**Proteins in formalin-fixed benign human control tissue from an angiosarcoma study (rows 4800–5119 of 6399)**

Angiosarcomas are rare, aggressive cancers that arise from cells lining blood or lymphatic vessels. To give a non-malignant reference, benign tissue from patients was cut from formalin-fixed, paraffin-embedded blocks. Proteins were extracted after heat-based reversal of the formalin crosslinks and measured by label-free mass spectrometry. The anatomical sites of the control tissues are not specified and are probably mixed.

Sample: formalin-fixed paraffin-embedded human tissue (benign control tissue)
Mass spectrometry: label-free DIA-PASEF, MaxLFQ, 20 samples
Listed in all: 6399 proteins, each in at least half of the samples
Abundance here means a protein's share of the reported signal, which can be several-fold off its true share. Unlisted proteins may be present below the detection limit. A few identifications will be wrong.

rank	gene name	protein name	amount (ppm)	found in
4800	SYNJ2BP	Synaptojanin-2-binding protein	17	19/20
4801	RAB3A	Ras-related protein Rab-3A	17	18/20
4802	WIPI1	WD repeat domain phosphoinositide-interacting protein 1	17	14/20
4803	TMEM230	Transmembrane protein 230	17	11/20
4804	TSC1	Hamartin	17	12/20
4805	RPP38	Ribonuclease P protein subunit p38	17	17/20
4806	CADM1	Cell adhesion molecule 1	17	18/20
4807	UTP15	U3 small nucleolar RNA-associated protein 15 homolog	17	18/20
4808	CPD	Carboxypeptidase D	17	15/20
4809	POP1	Ribonucleases P/MRP protein subunit POP1	17	18/20
4810	XXYLT1	Xyloside xylosyltransferase 1	17	15/20
4811	ZCCHC8	Zinc finger CCHC domain-containing protein 8	17	16/20
4812	NDUFAB1	Acyl carrier protein, mitochondrial	17	18/20
4813	PVR	Poliovirus receptor	17	17/20
4814	INTS13	Integrator complex subunit 13	17	18/20
4815	SPN	Leukosialin	17	13/20
4816	REL	Proto-oncogene c-Rel	17	17/20
4817	ARIH2	E3 ubiquitin-protein ligase ARIH2	17	15/20
4818	APLP2	Amyloid beta precursor like protein 2	17	14/20
4819	MOCS3	Adenylyltransferase and sulfurtransferase MOCS3	17	18/20
4820	SPG21	Maspardin	17	18/20
4821	HCCS	Holocytochrome c-type synthase	17	16/20
4822	RIOX2	Ribosomal oxygenase 2	17	16/20
4823	MAP3K3	Mitogen-activated protein kinase kinase kinase 3	17	12/20
4824	PAM	Peptidyl-glycine alpha-amidating monooxygenase	17	17/20
4825	UBE2Q1	Ubiquitin-conjugating enzyme E2 Q1	17	18/20
4826	DHRS11	Dehydrogenase/reductase SDR family member 11	17	16/20
4827	NMD3	60S ribosomal export protein NMD3	17	17/20
4828	SKAP2	Src kinase-associated phosphoprotein 2	17	13/20
4829	NME7	Nucleoside diphosphate kinase homolog 7	17	18/20
4830	DDX51	ATP-dependent RNA helicase DDX51	17	16/20
4831	ANAPC7	Anaphase-promoting complex subunit 7	17	18/20
4832	ERG	Transcriptional regulator ERG	17	16/20
4833	SOS1	Son of sevenless homolog 1	17	16/20
4834	TPD52L1	Tumor protein D53	17	15/20
4835	WTAP	Pre-mRNA-splicing regulator WTAP	17	17/20
4836	L2HGDH	L-2-hydroxyglutarate dehydrogenase, mitochondrial	17	17/20
4837	NFYB	Nuclear transcription factor Y subunit beta	17	14/20
4838	STAU2	Double-stranded RNA-binding protein Staufen homolog 2	17	18/20
4839	STX18	Syntaxin-18	17	16/20
4840	ITPK1	Inositol-tetrakisphosphate 1-kinase	17	19/20
4841	SLC25A46	Mitochondrial outer membrane protein SLC25A46	17	17/20
4842	MRPS6	Small ribosomal subunit protein bS6m	17	13/20
4843	GATAD2B	Transcriptional repressor p66-beta	17	17/20
4844	MAN1A2	Mannosyl-oligosaccharide 1,2-alpha-mannosidase IB	17	15/20
4845	GP9	Platelet glycoprotein IX	17	14/20
4846	SEPSECS	O-phosphoseryl-tRNA(Sec) selenium transferase	17	17/20
4847	PIEZO1	Piezo-type mechanosensitive ion channel component 1	17	17/20
4848	LRRC32	Transforming growth factor beta activator LRRC32	17	16/20
4849	PCDHGC3	Protocadherin gamma-C3	17	15/20
4850	APOC4	Apolipoprotein C-IV	17	10/20
4851	GAS6	Growth arrest-specific protein 6	17	18/20
4852	HBZ	Hemoglobin subunit zeta	17	14/20
4853	TRAPPC11	Trafficking protein particle complex subunit 11	17	19/20
4854	LSM14B	Protein LSM14 homolog B	17	17/20
4855	COQ7	NADPH-dependent 3-demethoxyubiquinone 3-hydroxylase, mitochondrial	17	19/20
4856	SNX30	Sorting nexin-30	17	17/20
4857	XRCC4	DNA repair protein XRCC4	17	16/20
4858	VPS37C	Vacuolar protein sorting-associated protein 37C	17	19/20
4859	ARHGAP30	Rho GTPase-activating protein 30	17	16/20
4860	SYNJ2	Synaptojanin-2	17	14/20
4861	ACY1	Aminoacylase-1	17	18/20
4862	LPGAT1	Acyl-CoA:lysophosphatidylglycerol acyltransferase 1	17	19/20
4863	KDM2A	Lysine-specific demethylase 2A	17	15/20
4864	FLYWCH2	FLYWCH family member 2	17	15/20
4865	ABCA6	ATP-binding cassette sub-family A member 6	17	17/20
4866	PTMA	Prothymosin alpha	17	15/20
4867	SURF6	Surfeit locus protein 6	17	13/20
4868	GLRX5	Glutaredoxin-related protein 5, mitochondrial	17	17/20
4869	SBF2	Myotubularin-related protein 13	17	19/20
4870	RPS6KA1	Ribosomal protein S6 kinase alpha-1	17	17/20
4871	PKP4	Plakophilin-4	17	17/20
4872	MAP4K5	Mitogen-activated protein kinase kinase kinase kinase 5	17	18/20
4873	GANC	Neutral alpha-glucosidase C	17	17/20
4874	TTC19	Tetratricopeptide repeat protein 19, mitochondrial	17	13/20
4875	RARS2	Probable arginine--tRNA ligase, mitochondrial	17	18/20
4876	LILRB2	Leukocyte immunoglobulin-like receptor subfamily B member 2	17	15/20
4877	TBC1D10A	TBC1 domain family member 10A	17	18/20
4878	MDN1	Midasin	17	12/20
4879	FOXRED1	FAD-dependent oxidoreductase domain-containing protein 1	17	13/20
4880	FYN	Tyrosine-protein kinase Fyn	17	14/20
4881	SAP130	Histone deacetylase complex subunit SAP130	17	16/20
4882	GTF2H2/GTF2H2C	General transcription factor IIH subunit 2	17	17/20
4883	ZER1	Protein zer-1 homolog	17	16/20
4884	TUBA8	Tubulin alpha-8 chain	17	12/20
4885	PAK4	Serine/threonine-protein kinase PAK 4	17	19/20
4886	ACAD10	Acyl-CoA dehydrogenase family member 10	17	16/20
4887	FAM20B	Glycosaminoglycan xylosylkinase	17	15/20
4888	PHYHD1	Phytanoyl-CoA dioxygenase domain-containing protein 1	17	16/20
4889	SH3BGRL2	SH3 domain-binding glutamic acid-rich-like protein 2	17	19/20
4890	IPO8	Importin-8	17	18/20
4891	TTC27	Tetratricopeptide repeat protein 27	17	15/20
4892	MID1	E3 ubiquitin-protein ligase Midline-1	17	19/20
4893	GOLM1	Golgi membrane protein 1	17	12/20
4894	MAN1B1	Endoplasmic reticulum mannosyl-oligosaccharide 1,2-alpha-mannosidase	16	17/20
4895	MMTAG2	Multiple myeloma tumor-associated protein 2	16	15/20
4896	POLR1B	DNA-directed RNA polymerase I subunit RPA2	16	16/20
4897	GLT8D2	Glycosyltransferase 8 domain-containing protein 2	16	12/20
4898	VAV2	Guanine nucleotide exchange factor VAV2	16	15/20
4899	KRT31	Keratin, type I cuticular Ha1	16	10/20
4900	KLHL22	Kelch-like protein 22	16	19/20
4901	ABCC4	ATP-binding cassette sub-family C member 4	16	19/20
4902	ARB2A	Cotranscriptional regulator ARB2A	16	18/20
4903	PI4KB	Phosphatidylinositol 4-kinase beta	16	17/20
4904	GNPAT	Dihydroxyacetone phosphate acyltransferase	16	16/20
4905	POP7	Ribonuclease P protein subunit p20	16	17/20
4906	PDE4DIP	Myomegalin	16	13/20
4907	REPS1	RalBP1-associated Eps domain-containing protein 1	16	18/20
4908	CA4	Carbonic anhydrase 4	16	13/20
4909	NOP9	Nucleolar protein 9	16	18/20
4910	POLR3A	DNA-directed RNA polymerase III subunit RPC1	16	16/20
4911	PTPMT1	Phosphatidylglycerophosphatase and protein-tyrosine phosphatase 1	16	16/20
4912	GGPS1	Geranylgeranyl pyrophosphate synthase	16	19/20
4913	KIAA0930	Uncharacterized protein KIAA0930	16	16/20
4914	ZMIZ2	Zinc finger MIZ domain-containing protein 2	16	14/20
4915	SPECC1	Cytospin-B	16	18/20
4916	ENPP1	Ectonucleotide pyrophosphatase/phosphodiesterase family member 1	16	18/20
4917	HEXIM1	Protein HEXIM1	16	16/20
4918	USP12	Ubiquitin carboxyl-terminal hydrolase 12	16	17/20
4919	SHANK3	SH3 and multiple ankyrin repeat domains protein 3	16	15/20
4920	SIDT2	SID1 transmembrane family member 2	16	17/20
4921	CUL7	Cullin-7	16	17/20
4922	KPNA2	Importin subunit alpha-1	16	16/20
4923	SPAST	Spastin	16	16/20
4924	PLCD3	1-phosphatidylinositol 4,5-bisphosphate phosphodiesterase delta-3	16	17/20
4925	PDE3A	cGMP-inhibited 3',5'-cyclic phosphodiesterase 3A	16	13/20
4926	CEBPB	CCAAT/enhancer-binding protein beta	16	15/20
4927	DNMBP	Dynamin-binding protein	16	16/20
4928	ATP11A	Phospholipid-transporting ATPase IH	16	14/20
4929	TIGAR	Fructose-2,6-bisphosphatase TIGAR	16	16/20
4930	GGA1	ADP-ribosylation factor-binding protein GGA1	16	15/20
4931	FAM107B	Protein FAM107B	16	19/20
4932	SELP	P-selectin	16	14/20
4933	MED17	Mediator of RNA polymerase II transcription subunit 17	16	14/20
4934	XYLB	Xylulose kinase	16	17/20
4935	RNF149	E3 ubiquitin-protein ligase RNF149	16	15/20
4936	CAMK1D	Calcium/calmodulin-dependent protein kinase type 1D	16	19/20
4937	SLC16A3	Monocarboxylate transporter 4	16	14/20
4938	MRPS21	Small ribosomal subunit protein bS21m	16	17/20
4939	ALPL	Alkaline phosphatase, tissue-nonspecific isozyme	16	13/20
4940	TNFAIP8	Tumor necrosis factor alpha-induced protein 8	16	13/20
4941	CWF19L2	CWF19-like protein 2	16	14/20
4942	ARHGAP26	Rho GTPase-activating protein 26	16	17/20
4943	MIX23	Protein MIX23	16	16/20
4944	PRR14	Proline-rich protein 14	16	15/20
4945	RRP8	Ribosomal RNA-processing protein 8	16	15/20
4946	SUGP2	SURP and G-patch domain-containing protein 2	16	13/20
4947	GDAP2	Ganglioside-induced differentiation-associated protein 2	16	17/20
4948	GNPTG	N-acetylglucosamine-1-phosphotransferase subunit gamma	16	16/20
4949	INTS7	Integrator complex subunit 7	16	16/20
4950	AKAP9	A-kinase anchor protein 9	16	15/20
4951	PARD3	Partitioning defective 3 homolog	16	13/20
4952	DCAF11	DDB1- and CUL4-associated factor 11	16	18/20
4953	NOC3L	Nucleolar complex protein 3 homolog	16	17/20
4954	TECPR2	Tectonin beta-propeller repeat-containing protein 2	16	19/20
4955	SUGP1	SURP and G-patch domain-containing protein 1	16	14/20
4956	USP3	Ubiquitin carboxyl-terminal hydrolase 3	16	14/20
4957	RABGEF1	Rab5 GDP/GTP exchange factor	16	18/20
4958	RANBP9	Ran-binding protein 9	16	17/20
4959	UBR2	E3 ubiquitin-protein ligase UBR2	16	14/20
4960	GFPT2	Glutamine--fructose-6-phosphate aminotransferase [isomerizing] 2	16	14/20
4961	FAM120C	Constitutive coactivator of PPAR-gamma-like protein 2	16	18/20
4962	PDGFRL	Platelet-derived growth factor receptor-like protein	16	15/20
4963	DNAJC2	DnaJ homolog subfamily C member 2	16	17/20
4964	SLC7A5	Large neutral amino acids transporter small subunit 1	16	11/20
4965	FGR	Tyrosine-protein kinase Fgr	16	13/20
4966	MOCS2	Molybdopterin synthase catalytic subunit	16	19/20
4967	SELENOS	Selenoprotein S	16	17/20
4968	ARVCF	Splicing regulator ARVCF	16	14/20
4969	TRAPPC2L	Trafficking protein particle complex subunit 2-like protein	16	15/20
4970	CRTC3	CREB-regulated transcription coactivator 3	16	16/20
4971	CCDC127	Coiled-coil domain-containing protein 127	16	17/20
4972	MAPK7	Mitogen-activated protein kinase 7	16	16/20
4973	TRMT2A	tRNA (uracil-5-)-methyltransferase homolog A	16	14/20
4974	ACOT8	Acyl-coenzyme A thioesterase 8	16	17/20
4975	ZC3H13	Zinc finger CCCH domain-containing protein 13	16	11/20
4976	NCOA7	Nuclear receptor coactivator 7	16	16/20
4977	SIRT3	NAD-dependent protein deacetylase sirtuin-3, mitochondrial	16	18/20
4978	HLCS	Biotin--protein ligase	16	11/20
4979	ANXA8L1	Annexin A8-like protein 1	16	10/20
4980	LAMA3	Laminin subunit alpha-3	16	17/20
4981	UPP1	Uridine phosphorylase 1	16	16/20
4982	PARS2	Probable proline--tRNA ligase, mitochondrial	16	17/20
4983	RBSN	Rabenosyn-5	16	19/20
4984	DVL2	Segment polarity protein dishevelled homolog DVL-2	16	16/20
4985	NSMCE3	Non-structural maintenance of chromosomes element 3 homolog	16	14/20
4986	POLR1A	DNA-directed RNA polymerase I subunit RPA1	16	13/20
4987	ABI3	ABI gene family member 3	16	11/20
4988	BLOC1S1	Biogenesis of lysosome-related organelles complex 1 subunit 1	16	19/20
4989	TMEM68	DGAT1/2-independent enzyme synthesizing storage lipids	16	16/20
4990	DAAM1	Disheveled-associated activator of morphogenesis 1	16	18/20
4991	BECN1	Beclin-1	16	15/20
4992	NR2C2	Nuclear receptor subfamily 2 group C member 2	16	16/20
4993	HLA-DMB	HLA class II histocompatibility antigen, DM beta chain	16	17/20
4994	AKAP1	A-kinase anchor protein 1, mitochondrial	16	15/20
4995	MGAM	Maltase-glucoamylase	16	11/20
4996	MTHFR	Methylenetetrahydrofolate reductase (NADPH)	16	18/20
4997	ICOSLG	ICOS ligand	16	18/20
4998	ERCC2	General transcription and DNA repair factor IIH helicase subunit XPD	15	17/20
4999	MEN1	Menin	15	15/20
5000	POLR2G	DNA-directed RNA polymerase II subunit RPB7	15	17/20
5001	DPY19L1	Protein C-mannosyl-transferase DPY19L1	15	19/20
5002	SLC67A1	Solute carrier family 67 member A1	15	17/20
5003	C1RL	Complement C1r subcomponent-like protein	15	18/20
5004	MGMT	Methylated-DNA--protein-cysteine methyltransferase	15	12/20
5005	PIGU	GPI-anchor transamidase component PIGU	15	12/20
5006	SVEP1	Sushi, von Willebrand factor type A, EGF and pentraxin domain-containing protein 1	15	18/20
5007	EDC3	Enhancer of mRNA-decapping protein 3	15	17/20
5008	IKBKG	NF-kappa-B essential modulator	15	19/20
5009	LPIN1	Phosphatidate phosphatase LPIN1	15	16/20
5010	AAMP	Angio-associated migratory cell protein	15	17/20
5011	UCKL1	Uridine-cytidine kinase-like 1	15	16/20
5012	LOXL2	Lysyl oxidase homolog 2	15	11/20
5013	PPP2R2D	Serine/threonine-protein phosphatase 2A 55 kDa regulatory subunit B delta isoform	15	15/20
5014	CYP2S1	Cytochrome P450 2S1	15	19/20
5015	SDF2	Stromal cell-derived factor 2	15	14/20
5016	BTAF1	TATA-binding protein-associated factor 172	15	16/20
5017	RBM19	Probable RNA-binding protein 19	15	15/20
5018	PIK3AP1	Phosphoinositide 3-kinase adapter protein 1	15	19/20
5019	PTK2B	Protein-tyrosine kinase 2-beta	15	17/20
5020	WIZ	Protein Wiz	15	14/20
5021	ITGA9	Integrin alpha-9	15	17/20
5022	DSG2	Desmoglein-2	15	13/20
5023	PLAT	Tissue-type plasminogen activator	15	16/20
5024	CLDN5	Claudin-5	15	14/20
5025	RNF31	E3 ubiquitin-protein ligase RNF31	15	18/20
5026	CHDH	Choline dehydrogenase, mitochondrial	15	13/20
5027	TSSC4	U5 small nuclear ribonucleoprotein TSSC4	15	14/20
5028	GSTM5	Glutathione S-transferase Mu 5	15	15/20
5029	ZDHHC20	Palmitoyltransferase ZDHHC20	15	15/20
5030	ERCC3	General transcription and DNA repair factor IIH helicase/translocase subunit XPB	15	16/20
5031	GATD1	Glutamine amidotransferase-like class 1 domain-containing protein 1	15	19/20
5032	PPP4R2	Serine/threonine-protein phosphatase 4 regulatory subunit 2	15	17/20
5033	CLEC14A	C-type lectin domain family 14 member A	15	12/20
5034	FUT11	GDP-fucose protein O-fucosyltransferase 4	15	18/20
5035	SMC5	Structural maintenance of chromosomes protein 5	15	11/20
5036	TMEM63B	Mechanosensitive cation channel TMEM63B	15	16/20
5037	BAIAP2	BAR/IMD domain-containing adapter protein 2	15	16/20
5038	RASGRP2	RAS guanyl-releasing protein 2	15	16/20
5039	NEDD1	Protein NEDD1	15	15/20
5040	NHSL3	NHS-like protein 3	15	10/20
5041	EP400	E1A-binding protein p400	15	15/20
5042	TRUB1	Pseudouridylate synthase TRUB1	15	16/20
5043	ETV6	Transcription factor ETV6	15	17/20
5044	SCARB1	Scavenger receptor class B member 1	15	16/20
5045	FHIT	Bis(5'-adenosyl)-triphosphatase	15	15/20
5046	SF3B4	Splicing factor 3B subunit 4	15	18/20
5047	CDC23	Cell division cycle protein 23 homolog	15	18/20
5048	TOMM22	Mitochondrial import receptor subunit TOM22 homolog	15	17/20
5049	EP300	Histone acetyltransferase p300	15	15/20
5050	DOCK5	Dedicator of cytokinesis protein 5	15	15/20
5051	STON2	Stonin-2	15	15/20
5052	ADPRH	ADP-ribosylhydrolase ARH1	15	17/20
5053	SPEN	Msx2-interacting protein	15	13/20
5054	SH3PXD2A	SH3 and PX domain-containing protein 2A	15	15/20
5055	INPP4B	Inositol polyphosphate 4-phosphatase type II	15	19/20
5056	TCAF2	TRPM8 channel-associated factor 2	15	17/20
5057	CLN6	Ceroid-lipofuscinosis neuronal protein 6	15	16/20
5058	MBOAT2	Membrane-bound glycerophospholipid O-acyltransferase 2	15	17/20
5059	PHAF1	Phagosome assembly factor 1	15	15/20
5060	PLXNC1	Plexin-C1	15	12/20
5061	GAMT	Guanidinoacetate N-methyltransferase	15	16/20
5062	CCM2	Cerebral cavernous malformations 2 protein	15	16/20
5063	NOP14	Nucleolar protein 14	15	13/20
5064	TBRG4	FAST kinase domain-containing protein 4	15	17/20
5065	HAT1	Histone acetyltransferase type B catalytic subunit	15	16/20
5066	DPP8	Dipeptidyl peptidase 8	15	19/20
5067	DPF2	Zinc finger protein ubi-d4	15	14/20
5068	DSC1	Desmocollin-1	15	12/20
5069	RBM5	RNA-binding protein 5	15	16/20
5070	TIMM21	Mitochondrial import inner membrane translocase subunit Tim21	15	15/20
5071	AIF1L	Allograft inflammatory factor 1-like	15	17/20
5072	FNBP1L	Formin-binding protein 1-like	15	16/20
5073	AHR	Aryl hydrocarbon receptor	15	15/20
5074	RNASE2	Non-secretory ribonuclease	15	12/20
5075	DLG3	Disks large homolog 3	15	15/20
5076	RNASEH2C	Ribonuclease H2 subunit C	15	13/20
5077	IL1RAP	Interleukin-1 receptor accessory protein	15	16/20
5078	MRAS	Ras-related protein M-Ras	15	15/20
5079	TPCN1	Two pore channel protein 1	15	15/20
5080	PIK3CD	Phosphatidylinositol 4,5-bisphosphate 3-kinase catalytic subunit delta isoform	15	15/20
5081	NT5C3A	Cytosolic 5'-nucleotidase 3A	15	19/20
5082	SLC12A7	Solute carrier family 12 member 7	15	15/20
5083	SCAF11	Protein SCAF11	15	12/20
5084	GLE1	mRNA export factor GLE1	15	16/20
5085	SNAPIN	SNARE-associated protein Snapin	15	18/20
5086	SSU72	RNA polymerase II subunit A C-terminal domain phosphatase SSU72	15	11/20
5087	SEC14L4	SEC14-like protein 4	15	15/20
5088	CAMKK2	Calcium/calmodulin-dependent protein kinase kinase 2	15	20/20
5089	C1QTNF6	Complement C1q tumor necrosis factor-related protein 6	15	13/20
5090	OSBPL10	Oxysterol-binding protein-related protein 10	15	18/20
5091	SVIP	Small VCP/p97-interacting protein	15	16/20
5092	BAZ1A	Bromodomain adjacent to zinc finger domain protein 1A	15	11/20
5093	AACS	Acetoacetyl-CoA synthetase	15	15/20
5094	LTV1	Protein LTV1 homolog	15	14/20
5095	SPOUT1	28S rRNA (uridine-N(3))-methyltransferase	15	13/20
5096	SLCO2B1	Solute carrier organic anion transporter family member 2B1	15	14/20
5097	RCC1L	RCC1-like G exchanging factor-like protein	15	14/20
5098	MSI2	RNA-binding protein Musashi homolog 2	15	19/20
5099	USP19	Ubiquitin carboxyl-terminal hydrolase 19	15	19/20
5100	AGFG2	Arf-GAP domain and FG repeat-containing protein 2	15	18/20
5101	MINDY1	Ubiquitin carboxyl-terminal hydrolase MINDY-1	15	16/20
5102	GULP1	PTB domain-containing engulfment adapter protein 1	15	17/20
5103	RRP15	RRP15-like protein	15	14/20
5104	SURF1	Surfeit locus protein 1	15	17/20
5105	TBCE	Tubulin-specific chaperone E	15	18/20
5106	OVCA2	Esterase OVCA2	15	10/20
5107	CES1P1	Putative inactive carboxylesterase 4	15	10/20
5108	GTF2H4	General transcription factor IIH subunit 4	15	14/20
5109	SRPK2	SRSF protein kinase 2	15	17/20
5110	CAND2	Cullin-associated NEDD8-dissociated protein 2	14	18/20
5111	STX16	Syntaxin-16	14	19/20
5112	MRPS18B	Small ribosomal subunit protein mS40	14	17/20
5113	INTS9	Integrator complex subunit 9	14	17/20
5114	ATPAF1	ATP synthase mitochondrial F1 complex assembly factor 1	14	18/20
5115	ALDH1L1	Cytosolic 10-formyltetrahydrofolate dehydrogenase	14	15/20
5116	PPP1R3G	Protein phosphatase 1 regulatory subunit 3G	14	20/20
5117	OCIAD2	OCIA domain-containing protein 2	14	14/20
5118	FMNL2	Formin-like protein 2	14	14/20
5119	DENND1A	DENN domain-containing protein 1A	14	14/20